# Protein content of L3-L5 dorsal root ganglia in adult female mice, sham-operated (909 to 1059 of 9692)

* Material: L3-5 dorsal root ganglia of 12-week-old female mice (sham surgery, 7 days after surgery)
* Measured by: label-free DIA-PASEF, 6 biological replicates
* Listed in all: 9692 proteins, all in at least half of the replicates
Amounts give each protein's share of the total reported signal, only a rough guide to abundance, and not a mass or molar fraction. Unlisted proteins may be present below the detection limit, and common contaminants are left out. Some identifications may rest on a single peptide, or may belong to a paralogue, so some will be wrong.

{"rank": 909, "gene": "Arl6ip1", "accession": "Q9JKW0", "protein": "ADP-ribosylation factor-like protein 6-interacting protein 1", "amount (%)": 0.024, "detected in": "6/6"}
{"rank": 910, "gene": "Qars1", "accession": "Q8BML9", "protein": "Glutamine--tRNA ligase", "amount (%)": 0.024, "detected in": "6/6"}
{"rank": 911, "gene": "Aldh9a1", "accession": "Q9JLJ2", "protein": "4-trimethylaminobutyraldehyde dehydrogenase", "amount (%)": 0.024, "detected in": "6/6"}
{"rank": 912, "gene": "Psma3", "accession": "O70435", "protein": "Proteasome subunit alpha type-3", "amount (%)": 0.024, "detected in": "6/6"}
{"rank": 913, "gene": "Mug1", "accession": "P28665", "protein": "Murinoglobulin-1", "amount (%)": 0.024, "detected in": "6/6"}
{"rank": 914, "gene": "Akr1a1", "accession": "Q9JII6", "protein": "Aldo-keto reductase family 1 member A1", "amount (%)": 0.024, "detected in": "6/6"}
{"rank": 915, "gene": "Stat3", "accession": "P42227", "protein": "Signal transducer and activator of transcription 3", "amount (%)": 0.024, "detected in": "6/6"}
{"rank": 916, "gene": "Ctnna1/Ctnna2", "accession": "P26231", "protein": "Catenin alpha-1", "amount (%)": 0.024, "detected in": "6/6"}
{"rank": 917, "gene": "Lgi3", "accession": "Q8K406", "protein": "Leucine-rich repeat LGI family member 3", "amount (%)": 0.024, "detected in": "6/6"}
{"rank": 918, "gene": "Hagh", "accession": "Q99KB8", "protein": "Hydroxyacylglutathione hydrolase, mitochondrial", "amount (%)": 0.024, "detected in": "6/6"}
{"rank": 919, "gene": "Pacsin1", "accession": "Q61644", "protein": "Protein kinase C and casein kinase substrate in neurons protein 1", "amount (%)": 0.024, "detected in": "6/6"}
{"rank": 920, "gene": "Dnpep", "accession": "Q9Z2W0", "protein": "Aspartyl aminopeptidase", "amount (%)": 0.024, "detected in": "6/6"}
{"rank": 921, "gene": "Klc1", "accession": "O88447", "protein": "Kinesin light chain 1", "amount (%)": 0.024, "detected in": "6/6"}
{"rank": 922, "gene": "Picalm", "accession": "Q7M6Y3", "protein": "Phosphatidylinositol-binding clathrin assembly protein", "amount (%)": 0.024, "detected in": "6/6"}
{"rank": 923, "gene": "Strap", "accession": "Q9Z1Z2", "protein": "Serine-threonine kinase receptor-associated protein", "amount (%)": 0.024, "detected in": "6/6"}
{"rank": 924, "gene": "Ola1", "accession": "Q9CZ30", "protein": "Obg-like ATPase 1", "amount (%)": 0.024, "detected in": "6/6"}
{"rank": 925, "gene": "Dctn1", "accession": "O08788", "protein": "Dynactin subunit 1", "amount (%)": 0.024, "detected in": "6/6"}
{"rank": 926, "gene": "Lin7c", "accession": "O88952", "protein": "Protein lin-7 homolog C", "amount (%)": 0.024, "detected in": "6/6"}
{"rank": 927, "gene": "Atp8a1", "accession": "P70704", "protein": "Phospholipid-transporting ATPase IA", "amount (%)": 0.023, "detected in": "6/6"}
{"rank": 928, "gene": "Tubb6", "accession": "Q922F4", "protein": "Tubulin beta-6 chain", "amount (%)": 0.023, "detected in": "6/6"}
{"rank": 929, "gene": "Tmx4", "accession": "Q8C0L0", "protein": "Thioredoxin-related transmembrane protein 4", "amount (%)": 0.023, "detected in": "6/6"}
{"rank": 930, "gene": "Ppp2ca/Ppp2cb", "accession": "P63330", "protein": "Serine/threonine-protein phosphatase 2A catalytic subunit alpha isoform", "amount (%)": 0.023, "detected in": "6/6"}
{"rank": 931, "gene": "Capza1", "accession": "P47753", "protein": "F-actin-capping protein subunit alpha-1", "amount (%)": 0.023, "detected in": "6/6"}
{"rank": 932, "gene": "Cndp2", "accession": "Q9D1A2", "protein": "Cytosolic non-specific dipeptidase", "amount (%)": 0.023, "detected in": "6/6"}
{"rank": 933, "gene": "Ndufa6", "accession": "Q9CQZ5", "protein": "NADH dehydrogenase [ubiquinone] 1 alpha subcomplex subunit 6", "amount (%)": 0.023, "detected in": "6/6"}
{"rank": 934, "gene": "Ndufb8", "accession": "Q9D6J5", "protein": "NADH dehydrogenase [ubiquinone] 1 beta subcomplex subunit 8, mitochondrial", "amount (%)": 0.023, "detected in": "6/6"}
{"rank": 935, "gene": "Idh3g", "accession": "P70404", "protein": "Isocitrate dehydrogenase [NAD] subunit gamma 1, mitochondrial", "amount (%)": 0.023, "detected in": "6/6"}
{"rank": 936, "gene": "Pcyox1", "accession": "Q9CQF9", "protein": "Prenylcysteine oxidase 1", "amount (%)": 0.023, "detected in": "6/6"}
{"rank": 937, "gene": "Eppk1/Plec", "accession": "Q8R0W0", "protein": "Epiplakin", "amount (%)": 0.023, "detected in": "6/6"}
{"rank": 938, "gene": "Prkcb", "accession": "P68404", "protein": "Protein kinase C beta type", "amount (%)": 0.023, "detected in": "6/6"}
{"rank": 939, "gene": "Sh3gl1/Sh3gl2", "accession": "Q62419", "protein": "Endophilin-A2", "amount (%)": 0.023, "detected in": "6/6"}
{"rank": 940, "gene": "Gnai3", "accession": "Q9DC51", "protein": "Guanine nucleotide-binding protein G(i) subunit alpha-3", "amount (%)": 0.023, "detected in": "6/6"}
{"rank": 941, "gene": "Pals2", "accession": "Q9JLB0", "protein": "Protein PALS2", "amount (%)": 0.023, "detected in": "6/6"}
{"rank": 942, "gene": "Tpm2", "accession": "P58774", "protein": "Tropomyosin beta chain", "amount (%)": 0.023, "detected in": "6/6"}
{"rank": 943, "gene": "Lama5", "accession": "Q61001", "protein": "Laminin subunit alpha-5", "amount (%)": 0.023, "detected in": "6/6"}
{"rank": 944, "gene": "Glrx3", "accession": "Q9CQM9", "protein": "Glutaredoxin-3", "amount (%)": 0.023, "detected in": "6/6"}
{"rank": 945, "gene": "Tmpo", "accession": "Tmpo", "protein": "", "amount (%)": 0.023, "detected in": "6/6"}
{"rank": 946, "gene": "Ndufs4", "accession": "Q9CXZ1", "protein": "NADH dehydrogenase [ubiquinone] iron-sulfur protein 4, mitochondrial", "amount (%)": 0.023, "detected in": "6/6"}
{"rank": 947, "gene": "Rbmx/Rbmxl1", "accession": "Q9WV02", "protein": "RNA-binding motif protein, X chromosome", "amount (%)": 0.023, "detected in": "6/6"}
{"rank": 948, "gene": "Eepd1", "accession": "Q3TGW2", "protein": "Endonuclease/exonuclease/phosphatase family domain-containing protein 1", "amount (%)": 0.023, "detected in": "6/6"}
{"rank": 949, "gene": "Rab5a", "accession": "Q9CQD1", "protein": "Ras-related protein Rab-5A", "amount (%)": 0.023, "detected in": "6/6"}
{"rank": 950, "gene": "Acadm", "accession": "P45952", "protein": "Medium-chain specific acyl-CoA dehydrogenase, mitochondrial", "amount (%)": 0.023, "detected in": "6/6"}
{"rank": 951, "gene": "Lman2", "accession": "Q9DBH5", "protein": "Vesicular integral-membrane protein VIP36", "amount (%)": 0.023, "detected in": "6/6"}
{"rank": 952, "gene": "Myo1c", "accession": "Q9WTI7", "protein": "Unconventional myosin-Ic", "amount (%)": 0.023, "detected in": "6/6"}
{"rank": 953, "gene": "Myo1b", "accession": "P46735", "protein": "Unconventional myosin-Ib", "amount (%)": 0.023, "detected in": "6/6"}
{"rank": 954, "gene": "Rsu1", "accession": "Q01730", "protein": "Ras suppressor protein 1", "amount (%)": 0.023, "detected in": "6/6"}
{"rank": 955, "gene": "Nsdhl", "accession": "Q9R1J0", "protein": "Sterol-4-alpha-carboxylate 3-dehydrogenase, decarboxylating", "amount (%)": 0.023, "detected in": "6/6"}
{"rank": 956, "gene": "Nutf2", "accession": "P61971", "protein": "Nuclear transport factor 2", "amount (%)": 0.023, "detected in": "6/6"}
{"rank": 957, "gene": "Psmd2", "accession": "Q8VDM4", "protein": "26S proteasome non-ATPase regulatory subunit 2", "amount (%)": 0.022, "detected in": "6/6"}
{"rank": 958, "gene": "Ighg2b", "accession": "P01867", "protein": "Immunoglobulin heavy constant gamma 2B", "amount (%)": 0.022, "detected in": "6/6"}
{"rank": 959, "gene": "Pip4k2a", "accession": "O70172", "protein": "Phosphatidylinositol 5-phosphate 4-kinase type-2 alpha", "amount (%)": 0.022, "detected in": "6/6"}
{"rank": 960, "gene": "Blvrb", "accession": "Q923D2", "protein": "Flavin reductase (NADPH)", "amount (%)": 0.022, "detected in": "6/6"}
{"rank": 961, "gene": "Dazap1", "accession": "Q9JII5", "protein": "DAZ-associated protein 1", "amount (%)": 0.022, "detected in": "6/6"}
{"rank": 962, "gene": "Cyfip2", "accession": "Q5SQX6", "protein": "Cytoplasmic FMR1-interacting protein 2", "amount (%)": 0.022, "detected in": "6/6"}
{"rank": 963, "gene": "Serpina1c/Serpina1d/Serpina1e", "accession": "Q00896", "protein": "Alpha-1-antitrypsin 1-3", "amount (%)": 0.022, "detected in": "6/6"}
{"rank": 964, "gene": "Hmgb2", "accession": "P30681", "protein": "High mobility group protein B2", "amount (%)": 0.022, "detected in": "6/6"}
{"rank": 965, "gene": "Hdgf", "accession": "P51859", "protein": "Hepatoma-derived growth factor", "amount (%)": 0.022, "detected in": "6/6"}
{"rank": 966, "gene": "Sccpdh", "accession": "Q8R127", "protein": "Saccharopine dehydrogenase-like oxidoreductase", "amount (%)": 0.022, "detected in": "6/6"}
{"rank": 967, "gene": "Fscn1", "accession": "Q61553", "protein": "Fascin", "amount (%)": 0.022, "detected in": "6/6"}
{"rank": 968, "gene": "Nup155", "accession": "Q99P88", "protein": "Nuclear pore complex protein Nup155", "amount (%)": 0.022, "detected in": "6/6"}
{"rank": 969, "gene": "Sacm1l", "accession": "Q9EP69", "protein": "Phosphatidylinositol-3-phosphatase SAC1", "amount (%)": 0.022, "detected in": "6/6"}
{"rank": 970, "gene": "Dnm3", "accession": "Q8BZ98", "protein": "Dynamin-3", "amount (%)": 0.022, "detected in": "6/6"}
{"rank": 971, "gene": "Jam3", "accession": "Q9D8B7", "protein": "Junctional adhesion molecule C", "amount (%)": 0.022, "detected in": "6/6"}
{"rank": 972, "gene": "Bles03", "accession": "Q8VD62", "protein": "UPF0696 protein C11orf68 homolog", "amount (%)": 0.022, "detected in": "6/6"}
{"rank": 973, "gene": "Septin5", "accession": "Q9Z2Q6", "protein": "Septin-5", "amount (%)": 0.022, "detected in": "6/6"}
{"rank": 974, "gene": "Farsa", "accession": "Q8C0C7", "protein": "Phenylalanine--tRNA ligase alpha subunit", "amount (%)": 0.022, "detected in": "6/6"}
{"rank": 975, "gene": "Eif3g", "accession": "Q9Z1D1", "protein": "Eukaryotic translation initiation factor 3 subunit G", "amount (%)": 0.022, "detected in": "6/6"}
{"rank": 976, "gene": "Pcmt1", "accession": "P23506", "protein": "Protein-L-isoaspartate(D-aspartate) O-methyltransferase", "amount (%)": 0.022, "detected in": "6/6"}
{"rank": 977, "gene": "Sgcd", "accession": "P82347", "protein": "Delta-sarcoglycan", "amount (%)": 0.022, "detected in": "6/6"}
{"rank": 978, "gene": "Ghitm", "accession": "Q91VC9", "protein": "Growth hormone-inducible transmembrane protein", "amount (%)": 0.022, "detected in": "6/6"}
{"rank": 979, "gene": "Aqp1", "accession": "Q02013", "protein": "Aquaporin-1", "amount (%)": 0.022, "detected in": "6/6"}
{"rank": 980, "gene": "Copa", "accession": "Q8CIE6", "protein": "Coatomer subunit alpha", "amount (%)": 0.022, "detected in": "6/6"}
{"rank": 981, "gene": "Ndufa11", "accession": "Q9D8B4", "protein": "NADH dehydrogenase [ubiquinone] 1 alpha subcomplex subunit 11", "amount (%)": 0.022, "detected in": "6/6"}
{"rank": 982, "gene": "Rab6a", "accession": "P35279", "protein": "Ras-related protein Rab-6A", "amount (%)": 0.022, "detected in": "6/6"}
{"rank": 983, "gene": "Gatm", "accession": "Q9D964", "protein": "Glycine amidinotransferase, mitochondrial", "amount (%)": 0.022, "detected in": "6/6"}
{"rank": 984, "gene": "Arl6ip5", "accession": "Q8R5J9", "protein": "PRA1 family protein 3", "amount (%)": 0.022, "detected in": "6/6"}
{"rank": 985, "gene": "Eif3b", "accession": "Q8JZQ9", "protein": "Eukaryotic translation initiation factor 3 subunit B", "amount (%)": 0.022, "detected in": "6/6"}
{"rank": 986, "gene": "Uqcrb", "accession": "Q9D855", "protein": "Cytochrome b-c1 complex subunit 7", "amount (%)": 0.022, "detected in": "6/6"}
{"rank": 987, "gene": "Psat1", "accession": "Q99K85", "protein": "Phosphoserine aminotransferase", "amount (%)": 0.022, "detected in": "6/6"}
{"rank": 988, "gene": "Acat2", "accession": "Q8CAY6", "protein": "Acetyl-CoA acetyltransferase, cytosolic", "amount (%)": 0.022, "detected in": "6/6"}
{"rank": 989, "gene": "Cope", "accession": "O89079", "protein": "Coatomer subunit epsilon", "amount (%)": 0.022, "detected in": "6/6"}
{"rank": 990, "gene": "Rbm3", "accession": "O89086", "protein": "RNA-binding protein 3", "amount (%)": 0.022, "detected in": "6/6"}
{"rank": 991, "gene": "Eif4g1", "accession": "Q6NZJ6", "protein": "Eukaryotic translation initiation factor 4 gamma 1", "amount (%)": 0.022, "detected in": "6/6"}
{"rank": 992, "gene": "Tm9sf3", "accession": "Q9ET30", "protein": "Transmembrane 9 superfamily member 3", "amount (%)": 0.022, "detected in": "6/6"}
{"rank": 993, "gene": "RTRAF", "accession": "Q9CQE8", "protein": "RNA transcription, translation and transport factor protein", "amount (%)": 0.022, "detected in": "6/6"}
{"rank": 994, "gene": "Ap2a2", "accession": "P17427", "protein": "AP-2 complex subunit alpha-2", "amount (%)": 0.022, "detected in": "6/6"}
{"rank": 995, "gene": "Efhd1/Efhd2", "accession": "Q9D4J1", "protein": "EF-hand domain-containing protein D1", "amount (%)": 0.022, "detected in": "6/6"}
{"rank": 996, "gene": "Map2k1/Map2k2", "accession": "P31938", "protein": "Dual specificity mitogen-activated protein kinase kinase 1", "amount (%)": 0.022, "detected in": "6/6"}
{"rank": 997, "gene": "Mvp", "accession": "Q9EQK5", "protein": "Major vault protein", "amount (%)": 0.022, "detected in": "6/6"}
{"rank": 998, "gene": "Copg1/Copg2", "accession": "Q9QZE5", "protein": "Coatomer subunit gamma-1", "amount (%)": 0.022, "detected in": "6/6"}
{"rank": 999, "gene": "Bag3", "accession": "Q9JLV1", "protein": "BAG family molecular chaperone regulator 3", "amount (%)": 0.022, "detected in": "6/6"}
{"rank": 1000, "gene": "Psmd1", "accession": "Q3TXS7", "protein": "26S proteasome non-ATPase regulatory subunit 1", "amount (%)": 0.022, "detected in": "6/6"}
{"rank": 1001, "gene": "Scp2", "accession": "P32020", "protein": "Sterol carrier protein 2", "amount (%)": 0.022, "detected in": "6/6"}
{"rank": 1002, "gene": "Cc2d1b", "accession": "Q8BRN9", "protein": "Coiled-coil and C2 domain-containing protein 1B", "amount (%)": 0.022, "detected in": "6/6"}
{"rank": 1003, "gene": "M6pr", "accession": "P24668", "protein": "Cation-dependent mannose-6-phosphate receptor", "amount (%)": 0.022, "detected in": "6/6"}
{"rank": 1004, "gene": "Magt1", "accession": "Q9CQY5", "protein": "Dolichyl-diphosphooligosaccharide--protein glycosyltransferase subunit MAGT1", "amount (%)": 0.021, "detected in": "6/6"}
{"rank": 1005, "gene": "Cd81", "accession": "P35762", "protein": "CD81 antigen", "amount (%)": 0.021, "detected in": "6/6"}
{"rank": 1006, "gene": "Acbd5", "accession": "Q5XG73", "protein": "Acyl-CoA-binding domain-containing protein 5", "amount (%)": 0.021, "detected in": "6/6"}
{"rank": 1007, "gene": "Lamp2", "accession": "P17047", "protein": "Lysosome-associated membrane glycoprotein 2", "amount (%)": 0.021, "detected in": "6/6"}
{"rank": 1008, "gene": "Bcat2", "accession": "O35855", "protein": "Branched-chain-amino-acid aminotransferase, mitochondrial", "amount (%)": 0.021, "detected in": "6/6"}
{"rank": 1009, "gene": "Prdx4", "accession": "O08807", "protein": "Peroxiredoxin-4", "amount (%)": 0.021, "detected in": "6/6"}
{"rank": 1010, "gene": "Cox5b", "accession": "P19536", "protein": "Cytochrome c oxidase subunit 5B, mitochondrial", "amount (%)": 0.021, "detected in": "6/6"}
{"rank": 1011, "gene": "Txndc5", "accession": "Q91W90", "protein": "Thioredoxin domain-containing protein 5", "amount (%)": 0.021, "detected in": "6/6"}
{"rank": 1012, "gene": "Psmd12", "accession": "Q9D8W5", "protein": "26S proteasome non-ATPase regulatory subunit 12", "amount (%)": 0.021, "detected in": "6/6"}
{"rank": 1013, "gene": "Atl1", "accession": "Q8BH66", "protein": "Atlastin-1", "amount (%)": 0.021, "detected in": "6/6"}
{"rank": 1014, "gene": "Copb1", "accession": "Q9JIF7", "protein": "Coatomer subunit beta", "amount (%)": 0.021, "detected in": "6/6"}
{"rank": 1015, "gene": "Rbfox1/Rbfox2/Rbfox3", "accession": "Q9JJ43", "protein": "RNA binding protein fox-1 homolog 1", "amount (%)": 0.021, "detected in": "6/6"}
{"rank": 1016, "gene": "Sar1a/Sar1b", "accession": "P36536", "protein": "Small COPII coat GTPase SAR1A", "amount (%)": 0.021, "detected in": "6/6"}
{"rank": 1017, "gene": "Anxa3", "accession": "O35639", "protein": "Annexin A3", "amount (%)": 0.021, "detected in": "6/6"}
{"rank": 1018, "gene": "Txnrd1", "accession": "Q9JMH6", "protein": "Thioredoxin reductase 1, cytoplasmic", "amount (%)": 0.021, "detected in": "6/6"}
{"rank": 1019, "gene": "Lmnb2", "accession": "P21619", "protein": "Lamin-B2", "amount (%)": 0.021, "detected in": "6/6"}
{"rank": 1020, "gene": "Mtmr1", "accession": "Q9Z2C4", "protein": "Phosphatidylinositol-3-phosphate phosphatase MTMR1", "amount (%)": 0.021, "detected in": "6/6"}
{"rank": 1021, "gene": "Sntb1", "accession": "Q99L88", "protein": "Beta-1-syntrophin", "amount (%)": 0.021, "detected in": "6/6"}
{"rank": 1022, "gene": "Gapdhs", "accession": "Q64467", "protein": "Glyceraldehyde-3-phosphate dehydrogenase, testis-specific", "amount (%)": 0.021, "detected in": "5/6"}
{"rank": 1023, "gene": "Tm9sf2", "accession": "P58021", "protein": "Transmembrane 9 superfamily member 2", "amount (%)": 0.021, "detected in": "6/6"}
{"rank": 1024, "gene": "Snrpg", "accession": "P62309", "protein": "Small nuclear ribonucleoprotein G", "amount (%)": 0.021, "detected in": "6/6"}
{"rank": 1025, "gene": "Psmb7", "accession": "P70195", "protein": "Proteasome subunit beta type-7", "amount (%)": 0.021, "detected in": "6/6"}
{"rank": 1026, "gene": "Nomo1", "accession": "Q6GQT9", "protein": "BOS complex subunit NOMO1", "amount (%)": 0.021, "detected in": "6/6"}
{"rank": 1027, "gene": "Creld1", "accession": "Q91XD7", "protein": "Protein disulfide isomerase Creld1", "amount (%)": 0.021, "detected in": "6/6"}
{"rank": 1028, "gene": "Nup98", "accession": "Q6PFD9", "protein": "Nuclear pore complex protein Nup98-Nup96", "amount (%)": 0.021, "detected in": "6/6"}
{"rank": 1029, "gene": "Ostf1", "accession": "Q62422", "protein": "Osteoclast-stimulating factor 1", "amount (%)": 0.021, "detected in": "6/6"}
{"rank": 1030, "gene": "Col14a1", "accession": "Q80X19", "protein": "Collagen alpha-1(XIV) chain", "amount (%)": 0.021, "detected in": "6/6"}
{"rank": 1031, "gene": "Ndufb5", "accession": "Q9CQH3", "protein": "NADH dehydrogenase [ubiquinone] 1 beta subcomplex subunit 5, mitochondrial", "amount (%)": 0.021, "detected in": "6/6"}
{"rank": 1032, "gene": "Uggt1", "accession": "Q6P5E4", "protein": "UDP-glucose:glycoprotein glucosyltransferase 1", "amount (%)": 0.021, "detected in": "6/6"}
{"rank": 1033, "gene": "Vamp4", "accession": "O70480", "protein": "Vesicle-associated membrane protein 4", "amount (%)": 0.021, "detected in": "6/6"}
{"rank": 1034, "gene": "Nptn", "accession": "P97300", "protein": "Neuroplastin", "amount (%)": 0.021, "detected in": "6/6"}
{"rank": 1035, "gene": "Cggbp1", "accession": "Q8BHG9", "protein": "CGG triplet repeat-binding protein 1", "amount (%)": 0.021, "detected in": "6/6"}
{"rank": 1036, "gene": "Plcb3", "accession": "P51432", "protein": "1-phosphatidylinositol 4,5-bisphosphate phosphodiesterase beta-3", "amount (%)": 0.021, "detected in": "6/6"}
{"rank": 1037, "gene": "Etfdh", "accession": "Q921G7", "protein": "Electron transfer flavoprotein-ubiquinone oxidoreductase, mitochondrial", "amount (%)": 0.021, "detected in": "6/6"}
{"rank": 1038, "gene": "Flot1", "accession": "O08917", "protein": "Flotillin-1", "amount (%)": 0.021, "detected in": "6/6"}
{"rank": 1039, "gene": "Ttc38", "accession": "A3KMP2", "protein": "Tetratricopeptide repeat protein 38", "amount (%)": 0.021, "detected in": "6/6"}
{"rank": 1040, "gene": "Ddx6", "accession": "P54823", "protein": "Probable ATP-dependent RNA helicase DDX6", "amount (%)": 0.021, "detected in": "6/6"}
{"rank": 1041, "gene": "Srsf4/Srsf6", "accession": "Q8VE97", "protein": "Serine/arginine-rich splicing factor 4", "amount (%)": 0.021, "detected in": "6/6"}
{"rank": 1042, "gene": "G6pdx", "accession": "Q00612", "protein": "Glucose-6-phosphate 1-dehydrogenase X", "amount (%)": 0.021, "detected in": "6/6"}
{"rank": 1043, "gene": "Ppp1cb", "accession": "P62141", "protein": "Serine/threonine-protein phosphatase PP1-beta catalytic subunit", "amount (%)": 0.021, "detected in": "6/6"}
{"rank": 1044, "gene": "Cpne3", "accession": "Q8BT60", "protein": "Copine-3", "amount (%)": 0.021, "detected in": "6/6"}
{"rank": 1045, "gene": "Ass1", "accession": "P16460", "protein": "Argininosuccinate synthase", "amount (%)": 0.021, "detected in": "6/6"}
{"rank": 1046, "gene": "Pls3", "accession": "Q99K51", "protein": "Plastin-3", "amount (%)": 0.021, "detected in": "6/6"}
{"rank": 1047, "gene": "Fhl1", "accession": "P97447", "protein": "Four and a half LIM domains protein 1", "amount (%)": 0.021, "detected in": "6/6"}
{"rank": 1048, "gene": "Lta4h", "accession": "P24527", "protein": "Leukotriene A-4 hydrolase", "amount (%)": 0.021, "detected in": "6/6"}
{"rank": 1049, "gene": "Mapk15", "accession": "Q80Y86", "protein": "Mitogen-activated protein kinase 15", "amount (%)": 0.021, "detected in": "6/6"}
{"rank": 1050, "gene": "Amph", "accession": "Q7TQF7", "protein": "Amphiphysin", "amount (%)": 0.02, "detected in": "6/6"}
{"rank": 1051, "gene": "Psmc6", "accession": "P62334", "protein": "26S proteasome regulatory subunit 10B", "amount (%)": 0.02, "detected in": "6/6"}
{"rank": 1052, "gene": "Cobll1", "accession": "Q3UMF0", "protein": "Cordon-bleu protein-like 1", "amount (%)": 0.02, "detected in": "6/6"}
{"rank": 1053, "gene": "Clasp1/Clasp2", "accession": "Q80TV8", "protein": "CLIP-associating protein 1", "amount (%)": 0.02, "detected in": "6/6"}
{"rank": 1054, "gene": "Ddx46", "accession": "Q569Z5", "protein": "Probable ATP-dependent RNA helicase DDX46", "amount (%)": 0.02, "detected in": "6/6"}
{"rank": 1055, "gene": "Eif3h", "accession": "Q91WK2", "protein": "Eukaryotic translation initiation factor 3 subunit H", "amount (%)": 0.02, "detected in": "6/6"}
{"rank": 1056, "gene": "Lnpep", "accession": "Q8C129", "protein": "Leucyl-cystinyl aminopeptidase", "amount (%)": 0.02, "detected in": "6/6"}
{"rank": 1057, "gene": "Mecp2", "accession": "Q9Z2D6", "protein": "Methyl-CpG-binding protein 2", "amount (%)": 0.02, "detected in": "6/6"}
{"rank": 1058, "gene": "Ilf2", "accession": "Q9CXY6", "protein": "Interleukin enhancer-binding factor 2", "amount (%)": 0.02, "detected in": "6/6"}
{"rank": 1059, "gene": "Lrpap1", "accession": "P55302", "protein": "Alpha-2-macroglobulin receptor-associated protein", "amount (%)": 0.02, "detected in": "6/6"}